== DG O-33:3 ==

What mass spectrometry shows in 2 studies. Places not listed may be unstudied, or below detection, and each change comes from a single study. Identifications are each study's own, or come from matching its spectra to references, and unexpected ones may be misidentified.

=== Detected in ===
  skeletal muscle (Danio rerio)  1 study
  frontal cortex (Homo sapiens)  1 study

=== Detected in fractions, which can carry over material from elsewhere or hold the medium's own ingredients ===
  frontal cortex, extracellular vesicles (Homo sapiens)  1 study